Title: Proteins captured by the D3 probe at 50 µM in Pseudomonas aeruginosa PAO1, versus vehicle

This is an activity-based protein profiling experiment in Pseudomonas aeruginosa PAO1. Cells were exposed to 50 µM D3, a clickable compound designed against PqsC, or to DMSO vehicle. Probe-labelled proteins were then biotinylated by click chemistry, enriched on streptavidin and identified by DIA mass spectrometry. PqsC is part of the PqsBC enzyme that makes the quorum-sensing quinolone HHQ, so enrichment here reflects covalent or tight probe binding rather than protein abundance.

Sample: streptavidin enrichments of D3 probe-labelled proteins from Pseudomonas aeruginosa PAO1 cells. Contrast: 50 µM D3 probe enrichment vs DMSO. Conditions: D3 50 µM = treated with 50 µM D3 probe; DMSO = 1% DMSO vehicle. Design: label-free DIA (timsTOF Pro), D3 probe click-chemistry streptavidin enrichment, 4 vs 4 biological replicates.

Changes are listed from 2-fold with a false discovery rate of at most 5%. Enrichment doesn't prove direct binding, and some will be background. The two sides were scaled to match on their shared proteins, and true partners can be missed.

Of 3310 proteins tested, 74 were enriched.

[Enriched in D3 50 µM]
gene,accession,protein,fold_change,q
tesA,Q9HZY8,Esterase TesA,47x,2e-07
pagL,Q9HVD1,Lipid A deacylase PagL,31x,4e-08
pvdQ,Q9I194,Acyl-homoserine lactone acylase PvdQ,29x,5e-08
PA4968,Q9HUJ7,Esterase,22x,1e-08
PA3695,Q9HXU5,Serine aminopeptidase S33 domain-containing protein,21x,2e-06
PA5542,Q9HT32,Beta-lactamase-related domain-containing protein,19x,2e-08
PA3859,Q9HXE7,Carboxylesterase,15x,4e-08
clpP2,Q9HYR9,ATP-dependent Clp protease proteolytic subunit 2,12x,2e-08
PA0305,Q9I6I6,Penicillin acylase family protein,12x,2e-08
PA3238,Q9HZ02,AB hydrolase-1 domain-containing protein,11x,2e-08
PA3734,Q9HXQ8,Poly(ethylene terephthalate) hydrolase,11x,0.002
PA4152,Q9HWM9,Probable hydrolase,11x,1e-08
PA1343,Q9I401,Sn-glycerol-3-phosphate transporter,10x,0.0001
PA0829,Q9I5B0,Probable hydrolase,9.4x,0.0001
estA,O33407,Esterase EstA,8.2x,3e-08
PA0368,Q9I6C6,AB hydrolase-1 domain-containing protein,8.1x,6e-07
pqsC,Q9I4X1,2-heptyl-4(1H)-quinolone synthase subunit PqsC,7x,1e-08
PA3712,Q9HXS9,Tellurite resistance TerB family protein,6.5x,0.0001
PA4573,Q9HVL1,Cation transporter,6.4x,0.0001
PA3598,Q9HY28,CN hydrolase domain-containing protein,6.2x,3e-07
pcaD,Q9I6Q7,Beta-ketoadipate enol-lactone hydrolase,6.2x,1e-07
PA5370,Q9HTJ4,Probable major facilitator superfamily (MFS) transporter,5.5x,2e-06
PA4318,Q9HW83,RDD domain-containing protein,5.4x,5e-06
PA1640,Q9I385,PNPLA domain-containing protein,5.3x,1e-07
cheD,Q9I6V8,Probable chemoreceptor glutamine deamidase CheD,4.9x,2e-05
fabF2,Q9I3X1,3-oxoacyl-[acyl-carrier-protein] synthase 2,4.9x,3e-07
PA3301,Q9HYU2,Serine aminopeptidase S33 domain-containing protein,4.1x,4e-08
calB,Q9I6C8,Probable coniferyl aldehyde dehydrogenase,4x,3e-08
PA1304,Q9I440,Probable oligopeptidase,3.9x,1e-06
pprB,Q9HWA4,Two-component response regulator PprB,3.7x,7e-08
PA2896,Q9HZV1,"Probable sigma-70 factor, ECF subfamily",3.7x,7e-05
PA1558,Q9I3F9,KANL3/Tex30 alpha/beta hydrolase-like domain-containing protein,3.6x,5e-07
greA,Q9HV46,Transcription elongation factor GreA,3.5x,4e-06
PA1349,Q9I3Z5,YCII-related domain-containing protein,3.4x,3e-07
PA1981,Q9I2C6,Pentapeptide repeat-containing protein,3.2x,3e-06
ibpA,Q9HZ98,Heat-shock protein IbpA,3.2x,1e-06
PA4579,Q9HVK5,DUF4105 domain-containing protein,3.2x,1e-05
imm2,Q06579,Pyocin-S2 immunity protein,3.2x,0.01
phaC2,G3XCZ9,Poly(3-hydroxyalkanoic acid) synthase 2,3.1x,2e-06
quiP,Q9I4U2,Acyl-homoserine lactone acylase QuiP,2.8x,0.0002
PA3241,Q9HYZ9,PNPLA domain-containing protein,2.8x,0.0008
PA0241,Q9I6P7,Probable major facilitator superfamily (MFS) transporter,2.8x,5e-06
rhlA,Q51559,3-(3-hydroxydecanoyloxy)decanoate synthase,2.7x,0.03
PA3352,Q9HYP4,Flagellar protein FlgN,2.7x,0.0002
tig,Q9I2U2,Trigger factor,2.7x,6e-05
PA1465,Q9I3P7,DUF2802 domain-containing protein,2.7x,3e-06
PA2660,Q9I0H8,Patatin-like phospholipase family protein,2.7x,3e-06
PA0308,Q9I6I3,Serine aminopeptidase S33 domain-containing protein,2.6x,7e-05
PA1746,Q9I2Z1,Macro domain-containing protein,2.5x,0.007
pchC,Q9HWG2,Pyochelin biosynthetic protein PchC,2.5x,0.004
PA0502,Q9I616,Probable biotin biosynthesis protein bioH,2.5x,8e-06
exaC,Q9I2C4,NAD+ dependent aldehyde dehydrogenase ExaC,2.4x,4e-05
fliG,Q51464,Flagellar motor switch protein FliG,2.4x,0.006
PA5080,Q9HUA3,Proline iminopeptidase,2.4x,4e-07
phaC1,G3XCV5,Poly(3-hydroxyalkanoic acid) synthase 1,2.4x,8e-07
PA0042,Q9I790,Lipoprotein,2.3x,0.008
PA3829,Q9HXH3,Xaa-Pro dipeptidyl-peptidase-like domain-containing protein,2.3x,0.0002
lip,P26876,Triacylglycerol lipase,2.3x,0.001
pqqH,Q9I2B9,PqqH,2.2x,6e-06
PA2366,Q9I1B3,Uricase PuuD,2.1x,0.0003
zipA,Q9I3I5,Cell division protein ZipA,2.1x,4e-05
PA1907,Q9I2J7,Dienelactone hydrolase,2.1x,0.01
PA3983,Q9HX36,CBS domain-containing protein,2.1x,0.003
PA3797,Q9HXK0,CN hydrolase domain-containing protein,2.1x,3e-07
ercS',Q9I2C9,histidine kinase,2x,9e-05
PA2766,Q9I077,Probable transcriptional regulator,2x,7e-05
fabF1,G3XDA2,3-oxoacyl-[acyl-carrier-protein] synthase 2,2x,6e-06
xerC,Q51566,Tyrosine recombinase XerC,2x,0.0001
PA4707,Q9HV91,Probable permease of ABC transporter,2x,0.001

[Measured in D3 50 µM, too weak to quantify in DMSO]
gene,protein_id,name,replicates_detected
PA3750,Q9HXP4,SGNH hydrolase-type esterase domain-containing protein,4/4
PA0120,Q9I712,Probable transcriptional regulator,4/4
PA3952,Q9HX64,DUF2076 domain-containing protein,4/4
PA2794,G3XCV3,Pseudaminidase,4/4
PA4048,Q9HWY0,TIGR02281 family clan AA aspartic protease,4/4

Hydrolases dominate the enriched set: TesA reaches about 47-fold, with PagL, PvdQ, several AB-hydrolase-domain proteins and the ClpP2 protease following. This pattern fits reactive serine or cysteine active sites. PqsC is enriched about 7-fold, alongside these many off-target hydrolases.